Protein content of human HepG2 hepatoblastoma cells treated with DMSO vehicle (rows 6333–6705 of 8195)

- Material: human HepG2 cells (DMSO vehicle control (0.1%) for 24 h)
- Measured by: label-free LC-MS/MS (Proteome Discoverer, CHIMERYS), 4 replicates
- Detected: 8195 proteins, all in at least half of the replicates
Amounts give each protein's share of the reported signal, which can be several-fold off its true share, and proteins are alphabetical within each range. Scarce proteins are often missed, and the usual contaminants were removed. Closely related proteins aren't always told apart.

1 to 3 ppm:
- AAGAB – Alpha- and gamma-adaptin-binding protein p34
- ABCD4 – Lysosomal cobalamin transporter ABCD4
- ABHD17B – Alpha/beta hydrolase domain-containing protein 17B
- ABHD18 – Protein ABHD18
- ABL2 – Tyrosine-protein kinase ABL2
- ACD – Adrenocortical dysplasia protein homolog
- ACYP1 – Acylphosphatase-1
- ADA – Adenosine deaminase
- ADCK1 – AarF domain-containing protein kinase 1
- AGO3 – Protein argonaute-3
- AKAP11 – A-kinase anchor protein 11
- ALDH1L2 – Mitochondrial 10-formyltetrahydrofolate dehydrogenase
- AMN – Protein amnionless
- ANGEL1 – Protein angel homolog 1
- ANKRD50 – Ankyrin repeat domain-containing protein 50
- ANTXR1 – Anthrax toxin receptor 1
- AP4M1 – AP-4 complex subunit mu-1
- APBB2 – Amyloid beta precursor protein binding family B member 2
- APOA5 – Apolipoprotein A-V
- APOBEC3C – DNA dC->dU-editing enzyme APOBEC-3C
- ARHGAP10 – Rho GTPase-activating protein 10
- ARL8A – ADP-ribosylation factor-like protein 8A
- ARNT – Aryl hydrocarbon receptor nuclear translocator
- ASB3 – Ankyrin repeat and SOCS box protein 3
- ASPHD1 – Aspartate beta-hydroxylase domain-containing protein 1
- ATF6B – Cyclic AMP-dependent transcription factor ATF-6 beta
- ATG101 – Autophagy-related protein 101
- ATP11B – Phospholipid-transporting ATPase IF
- ATP6V1B1 – V-type proton ATPase subunit B, kidney isoform
- B4GALT3 – Beta-1,4-galactosyltransferase 3
- B4GALT5 – Beta-1,4-galactosyltransferase 5
- BIN3 – Bridging integrator 3
- BLOC1S3 – Biogenesis of lysosome-related organelles complex 1 subunit 3
- BORCS5 – BLOC-1-related complex subunit 5
- BORCS7 – BLOC-1-related complex subunit 7
- BRD9 – Bromodomain-containing protein 9
- BRWD1 – Bromodomain and WD repeat-containing protein 1
- BTBD2 – BTB/POZ domain-containing protein 2
- C18orf21 – UPF0711 protein C18orf21
- C1orf198 – Uncharacterized protein C1orf198
- C1orf50 – Uncharacterized protein C1orf50
- C1orf52 – UPF0690 protein C1orf52
- C5orf22 – UPF0489 protein C5orf22
- C5orf24 – UPF0461 protein C5orf24
- C7orf25 – UPF0415 protein C7orf25
- C9orf72 – Guanine nucleotide exchange factor C9orf72
- CADPS2 – Calcium-dependent secretion activator 2
- CALCOCO1 – Calcium-binding and coiled-coil domain-containing protein 1
- CAMK2B – Calcium/calmodulin-dependent protein kinase type II subunit beta
- CAMSAP2 – Calmodulin-regulated spectrin-associated protein 2
- CASD1 – N-acetylneuraminate (7)9-O-acetyltransferase
- CCBE1 – Collagen and calcium-binding EGF domain-containing protein 1
- CCDC82 – Coiled-coil domain-containing protein 82
- CCDC97 – Coiled-coil domain-containing protein 97
- CCHCR1 – Coiled-coil alpha-helical rod protein 1
- CD109 – CD109 antigen
- CD40 – Tumor necrosis factor receptor superfamily member 5
- CDH1 – Cadherin-1
- CDH11 – Cadherin-11
- CDH13 – Cadherin-13
- CENPK – Centromere protein K
- CENPN – Centromere protein N
- CENPQ – Centromere protein Q
- CENPT – Centromere protein T
- CEP41 – Centrosomal protein of 41 kDa
- CFAP410 – Cilia- and flagella-associated protein 410
- CHD3 – Chromodomain-helicase-DNA-binding protein 3
- CKAP2L – Cytoskeleton-associated protein 2-like
- CKMT1A – Creatine kinase U-type, mitochondrial
- CLK2 – Dual specificity protein kinase CLK2
- CLSTN1 – Calsyntenin-1
- CMTM6 – CKLF-like MARVEL transmembrane domain-containing protein 6
- CNOT6L – CCR4-NOT transcription complex subunit 6-like
- CNST – Consortin
- COL4A2 – Collagen alpha-2(IV) chain
- COL4A6 – Collagen alpha-6(IV) chain
- COP1 – E3 ubiquitin-protein ligase COP1
- CPA4 – Carboxypeptidase A4
- CRACR2A – EF-hand calcium-binding domain-containing protein 4B
- CSNK1G3 – Casein kinase I isoform gamma-3
- CTBP2 – C-terminal-binding protein 2
- CTBS – Di-N-acetylchitobiase
- CTNNA2 – Catenin alpha-2
- CUX1 – Homeobox protein cut-like 1
- CYBRD1 – Plasma membrane ascorbate-dependent reductase CYBRD1
- CYP19A1 – Aromatase
- CYP24A1 – 1,25-dihydroxyvitamin D(3) 24-hydroxylase, mitochondrial
- CYP2J2 – Cytochrome P450 2J2
- CYP8B1 – 7-alpha-hydroxycholest-4-en-3-one 12-alpha-hydroxylase
- DDX60 – Probable ATP-dependent RNA helicase DDX60
- DEPDC1B – DEP domain-containing protein 1B
- DESI2 – Deubiquitinase DESI2
- DHRSX – Polyprenol dehydrogenase
- DKK1 – Dickkopf-related protein 1
- DLX6 – Homeobox protein DLX-6
- DNAAF9 – Dynein axonemal assembly factor 9
- DNAH10 – Dynein axonemal heavy chain 10
- DNAH5 – Dynein axonemal heavy chain 5
- DNAJC14 – DnaJ homolog subfamily C member 14
- DOCK8 – Dedicator of cytokinesis protein 8
- DTL – Denticleless protein homolog
- DUS1L – tRNA-dihydrouridine(16/17) synthase [NAD(P)(+)]-like
- EFNB1 – Ephrin-B1
- EHD3 – EH domain-containing protein 3
- ELMO1 – Engulfment and cell motility protein 1
- ELP4 – Elongator complex protein 4
- ENGASE – Cytosolic endo-beta-N-acetylglucosaminidase
- FAM111B – Serine protease FAM111B
- FAM117B – Protein FAM117B
- FAM118A – Protein FAM118A
- FAM185A – Protein FAM185A
- FAM98C – Protein FAM98C
- FBXL2 – F-box/LRR-repeat protein 2
- FBXL4 – F-box/LRR-repeat protein 4
- FBXO31 – F-box only protein 31
- FHIP2A – FHF complex subunit HOOK interacting protein 2A
- FHL1 – Four and a half LIM domains protein 1
- FHL3 – Four and a half LIM domains protein 3
- FIG4 – Polyphosphoinositide phosphatase
- FRRS1 – Ferric-chelate reductase 1
- FRS2 – Fibroblast growth factor receptor substrate 2
- FRY – Protein furry homolog
- FXYD2 – Sodium/potassium-transporting ATPase subunit gamma
- GBP1 – Guanylate-binding protein 1
- GCKR – Glucokinase regulatory protein
- GDAP2 – Ganglioside-induced differentiation-associated protein 2
- GFOD2 – Glucose-fructose oxidoreductase domain-containing protein 2
- GFPT2 – Glutamine--fructose-6-phosphate aminotransferase [isomerizing] 2
- GGPS1 – Geranylgeranyl pyrophosphate synthase
- GPATCH11 – G patch domain-containing protein 11
- GPN3 – GPN-loop GTPase 3
- GRAMD1A – Protein Aster-A
- GRK6 – G protein-coupled receptor kinase 6
- GSTM4 – Glutathione S-transferase Mu 4
- GTF2IRD1 – General transcription factor II-I repeat domain-containing protein 1
- GTSE1 – G2 and S phase-expressed protein 1
- HABP4 – Intracellular hyaluronan-binding protein 4
- HASPIN – Serine/threonine-protein kinase haspin
- HCFC2 – Host cell factor 2
- HGFAC – Hepatocyte growth factor activator serine protease
- HHIP – Hedgehog-interacting protein
- HIKESHI – Protein Hikeshi
- HIVEP1 – Zinc finger protein 40
- HLA-B – HLA class I histocompatibility antigen, B alpha chain
- HMBOX1 – Homeobox-containing protein 1
- HS6ST1 – Heparan-sulfate 6-O-sulfotransferase 1
- HSF1 – Heat shock factor protein 1
- HSP90AA2P – Heat shock protein HSP 90-alpha A2
- ICOSLG – ICOS ligand
- IGF2 – Insulin-like growth factor 2
- IL17RA – Interleukin-17 receptor A
- IL1B – Interleukin-1 beta
- ING2 – Inhibitor of growth protein 2
- INO80B – INO80 complex subunit B
- KANSL2 – KAT8 regulatory NSL complex subunit 2
- KAT5 – Histone acetyltransferase KAT5
- KAT6B – Histone acetyltransferase KAT6B
- KATNAL1 – Katanin p60 ATPase-containing subunit A-like 1
- KBTBD2 – Kelch repeat and BTB domain-containing protein 2
- KCTD10 – BTB/POZ domain-containing adapter for CUL3-mediated RhoA degradation protein 3
- KCTD18 – BTB/POZ domain-containing protein KCTD18
- KCTD5 – BTB/POZ domain-containing protein KCTD5
- KDM4C – Lysine-specific demethylase 4C
- KHDC4 – KH homology domain-containing protein 4
- KIFAP3 – Kinesin-associated protein 3
- KLF16 – Krueppel-like factor 16
- KLHL12 – Kelch-like protein 12
- L1RE1 – LINE-1 retrotransposable element ORF1 protein
- L3MBTL4 – Lethal(3)malignant brain tumor-like protein 4
- LAMB3 – Laminin subunit beta-3
- LGR5 – Leucine-rich repeat-containing G-protein coupled receptor 5
- LIMCH1 – LIM and calponin homology domains-containing protein 1
- LMCD1 – LIM and cysteine-rich domains protein 1
- LMF1 – Lipase maturation factor 1
- LRRC20 – Leucine-rich repeat-containing protein 20
- LZTR1 – Leucine-zipper-like transcriptional regulator 1
- MAF1 – Repressor of RNA polymerase III transcription MAF1 homolog
- MAN2B2 – Epididymis-specific alpha-mannosidase
- MAN2C1 – Alpha-mannosidase 2C1
- MANEA – Glycoprotein endo-alpha-1,2-mannosidase
- MAP2K7 – Dual specificity mitogen-activated protein kinase kinase 7
- MAPK9 – Mitogen-activated protein kinase 9
- MARK1 – Serine/threonine-protein kinase MARK1
- MCM8 – DNA helicase MCM8
- MED13L – Mediator of RNA polymerase II transcription subunit 13-like
- MED21 – Mediator of RNA polymerase II transcription subunit 21
- MED30 – Mediator of RNA polymerase II transcription subunit 30
- MED8 – Mediator of RNA polymerase II transcription subunit 8
- MFGE8 – Lactadherin
- MIF4GD – MIF4G domain-containing protein
- MINDY1 – Ubiquitin carboxyl-terminal hydrolase MINDY-1
- MINDY3 – Ubiquitin carboxyl-terminal hydrolase MINDY-3
- MLX – Max-like protein X
- MMADHC – Cobalamin trafficking protein CblD
- MSL1 – Male-specific lethal 1 homolog
- MTMR14 – Phosphatidylinositol-3,5-bisphosphate 3-phosphatase MTMR14
- MTSS1 – Protein MTSS 1
- MYO15B – Unconventional myosin-XVB
- MYO5A – Unconventional myosin-Va
- MZT1 – Mitotic-spindle organizing protein 1
- NARF – Nuclear prelamin A recognition factor
- NDEL1 – Nuclear distribution protein nudE-like 1
- NFKBIL1 – NF-kappa-B inhibitor-like protein 1
- NFX1 – Transcriptional repressor NF-X1
- NGRN – Neugrin
- NR2C2AP – Nuclear receptor 2C2-associated protein
- NR2F2 – COUP transcription factor 2
- NRIP1 – Nuclear receptor-interacting protein 1
- NSUN6 – tRNA (cytosine(72)-C(5))-methyltransferase NSUN6
- NTAQ1 – Protein N-terminal glutamine amidohydrolase
- NTN4 – Netrin-4
- NXT1 – NTF2-related export protein 1
- OIP5 – Protein Mis18-beta
- PAFAH2 – Platelet-activating factor acetylhydrolase 2, cytoplasmic
- PASD1 – Circadian clock protein PASD1
- PCDHB2 – Protocadherin beta-2
- PDCL – Phosducin-like protein
- PDLIM2 – PDZ and LIM domain protein 2
- PEA15 – Astrocytic phosphoprotein PEA-15
- PEX11A – Peroxisomal membrane protein 11A
- PEX6 – Peroxisomal ATPase PEX6
- PHETA1 – Sesquipedalian-1
- PHF20L1 – PHD finger protein 20-like protein 1
- PI4KB – Phosphatidylinositol 4-kinase beta
- PIK3CA – Phosphatidylinositol 4,5-bisphosphate 3-kinase catalytic subunit alpha isoform
- PIK3R1 – Phosphatidylinositol 3-kinase regulatory subunit alpha
- PJA2 – E3 ubiquitin-protein ligase Praja-2
- PLCB4 – 1-phosphatidylinositol 4,5-bisphosphate phosphodiesterase beta-4
- PLCXD1 – PI-PLC X domain-containing protein 1
- PLEKHG5 – Pleckstrin homology domain-containing family G member 5
- PLSCR3 – Phospholipid scramblase 3
- PLTP – Phospholipid transfer protein
- POP5 – Ribonuclease P/MRP protein subunit POP5
- PPP1R14B – Protein phosphatase 1 regulatory subunit 14B
- PPP2R2D – Serine/threonine-protein phosphatase 2A 55 kDa regulatory subunit B delta isoform
- PPP3R1 – Calcineurin subunit B type 1
- PRDM15 – PR domain zinc finger protein 15
- PRKACB – cAMP-dependent protein kinase catalytic subunit beta
- PRMT7 – Protein arginine N-methyltransferase 7
- PROSER2 – Proline and serine-rich protein 2
- PTPN9 – Tyrosine-protein phosphatase non-receptor type 9
- PTPRU – Receptor-type tyrosine-protein phosphatase U
- PWWP2A – PWWP domain-containing protein 2A
- PYCR3 – Pyrroline-5-carboxylate reductase 3
- R3HDM4 – R3H domain-containing protein 4
- RAB3B – Ras-related protein Rab-3B
- RAB4B – Ras-related protein Rab-4B
- RAD51C – DNA repair protein RAD51 homolog 3
- RAD54B – DNA repair and recombination protein RAD54B
- RAD54L2 – Helicase ARIP4
- RAP2A – Ras-related protein Rap-2a
- RBAK – RB-associated KRAB zinc finger protein
- RGP1 – RAB6A-GEF complex partner protein 2
- RHOBTB3 – Rho-related BTB domain-containing protein 3
- RIDA – 2-iminobutanoate/2-iminopropanoate deaminase
- RNF123 – E3 ubiquitin-protein ligase RNF123
- RNF128 – E3 ubiquitin-protein ligase RNF128
- RNF168 – E3 ubiquitin-protein ligase RNF168
- RNF25 – E3 ubiquitin-protein ligase RNF25
- RPS6KB1 – Ribosomal protein S6 kinase beta-1
- RYBP – RING1 and YY1-binding protein
- SAMD9L – Sterile alpha motif domain-containing protein 9-like
- SAP30 – Histone deacetylase complex subunit SAP30
- SAP30L – Histone deacetylase complex subunit SAP30L
- SAPCD2 – Suppressor APC domain-containing protein 2
- SBF2 – Myotubularin-related protein 13
- SDE2 – Splicing regulator SDE2
- SDHAF3 – Succinate dehydrogenase assembly factor 3, mitochondrial
- SECISBP2 – Selenocysteine insertion sequence-binding protein 2
- SELENOH – Selenoprotein H
- SENP5 – Sentrin-specific protease 5
- SERPINA11 – Serpin A11
- SETDB1 – Histone-lysine N-methyltransferase SETDB1
- SGCE – Epsilon-sarcoglycan
- SIRT7 – NAD-dependent protein deacetylase sirtuin-7
- SKA3 – Spindle and kinetochore-associated protein 3
- SLC25A32 – Solute carrier family 25 member 32
- SLC25A33 – Solute carrier family 25 member 33
- SLC35A3 – UDP-N-acetylglucosamine transporter
- SLC35F6 – Solute carrier family 35 member F6
- SLC39A7 – Zinc transporter SLC39A7
- SLC49A4 – Solute carrier family 49 member 4
- SLC6A12 – Sodium- and chloride-dependent betaine transporter
- SLC6A9 – Sodium- and chloride-dependent glycine transporter 1
- SLC9B2 – Sodium/hydrogen exchanger 9B2
- SLCO4A1 – Solute carrier organic anion transporter family member 4A1
- SMAD3 – Mothers against decapentaplegic homolog 3
- SMAD5 – Mothers against decapentaplegic homolog 5
- SMLR1 – Small leucine-rich protein 1
- SMOC1 – SPARC-related modular calcium-binding protein 1
- SMTN – Smoothelin
- SMURF2 – E3 ubiquitin-protein ligase SMURF2
- SNAPIN – SNARE-associated protein Snapin
- SNX11 – Sorting nexin-11
- SPHK1 – Sphingosine kinase 1
- SPOP – Speckle-type POZ protein
- SREBF2 – Sterol regulatory element-binding protein 2
- ST3GAL2 – CMP-N-acetylneuraminate-beta-galactosamide-alpha-2,3-sialyltransferase 2
- STARD13 – StAR-related lipid transfer protein 13
- STING1 – Stimulator of interferon genes protein
- STK11 – Serine/threonine-protein kinase STK11
- STK33 – Serine/threonine-protein kinase 33
- STX3 – Syntaxin-3
- SUCO – SUN domain-containing ossification factor
- SUPT20H – Transcription factor SPT20 homolog
- SUPT4H1 – Transcription elongation factor SPT4
- SURF2 – Surfeit locus protein 2
- SUV39H1 – Histone-lysine N-methyltransferase SUV39H1
- TAF10 – Transcription initiation factor TFIID subunit 10
- TASP1 – Threonine aspartase 1
- TBC1D8B – TBC1 domain family member 8B
- TBCEL – Tubulin-specific chaperone cofactor E-like protein
- TCEANC2 – Transcription elongation factor A N-terminal and central domain-containing protein 2
- TCF7L2 – Transcription factor 7-like 2
- TEAD3 – Transcriptional enhancer factor TEF-5
- TEP1 – Telomerase protein component 1
- TFAP4 – Transcription factor AP-4
- TFPT – TCF3 fusion partner
- TFR2 – Transferrin receptor protein 2
- TGFB1 – Transforming growth factor beta-1 proprotein
- THAP4 – Peroxynitrite isomerase THAP4
- THTPA – Thiamine-triphosphatase
- TIGD1 – Tigger transposable element-derived protein 1
- TLK2 – Serine/threonine-protein kinase tousled-like 2
- TMCO3 – Transmembrane and coiled-coil domain-containing protein 3
- TMEM120B – Transmembrane protein 120B
- TMEM39A – Transmembrane protein 39A
- TMEM62 – Transmembrane protein 62
- TMEM63A – Mechanosensitive cation channel TMEM63A
- TNFRSF21 – Tumor necrosis factor receptor superfamily member 21
- TNS1 – Tensin-1
- TOPORS – E3 ubiquitin-protein ligase Topors
- TPST2 – Protein-tyrosine sulfotransferase 2
- TRADD – Tumor necrosis factor receptor type 1-associated DEATH domain protein
- TRAPPC9 – Trafficking protein particle complex subunit 9
- TRIM21 – E3 ubiquitin-protein ligase TRIM21
- TRIM4 – E3 ubiquitin-protein ligase TRIM4
- TRIM41 – E3 ubiquitin-protein ligase TRIM41
- TSKU – Tsukushi
- TTC3 – E3 ubiquitin-protein ligase TTC3
- TTC7B – Tetratricopeptide repeat protein 7B
- TTK – Dual specificity protein kinase TTK
- TUBB2B – Tubulin beta-2B chain
- TYW5 – tRNA wybutosine-synthesizing protein 5
- UBE2B – Ubiquitin-conjugating enzyme E2 B
- UBXN8 – UBX domain-containing protein 8
- UGCG – Ceramide glucosyltransferase
- ULK3 – Serine/threonine-protein kinase ULK3
- USP1 – Ubiquitin carboxyl-terminal hydrolase 1
- USP22 – Ubiquitin carboxyl-terminal hydrolase 22
- USP31 – Ubiquitin carboxyl-terminal hydrolase 31
- UVRAG – UV radiation resistance-associated gene protein
- UVSSA – UV-stimulated scaffold protein A
- UXT – Protein UXT
- VAMP2 – Vesicle-associated membrane protein 2
- VHL – von Hippel-Lindau disease tumor suppressor
- VPS37B – Vacuolar protein sorting-associated protein 37B
- WASH2P – WAS protein family homolog 2
- WASH6P – WAS protein family homolog 6
- WBP4 – WW domain-binding protein 4
- WDR5B – WD repeat-containing protein 5B
- WDR62 – WD repeat-containing protein 62
- WIPF2 – WAS/WASL-interacting protein family member 2
- YBEY – Endoribonuclease YbeY
- ZFHX4 – Zinc finger homeobox protein 4
- ZFX – Zinc finger X-chromosomal protein
- ZKSCAN1 – Zinc finger protein with KRAB and SCAN domains 1
- ZMIZ1 – Zinc finger MIZ domain-containing protein 1
- ZNF131 – Zinc finger protein 131
- ZNF592 – Zinc finger protein 592
- ZNF593 – Zinc finger protein 593
- ZNF770 – Zinc finger protein 770
- ZNG1B – Zinc-regulated GTPase metalloprotein activator 1B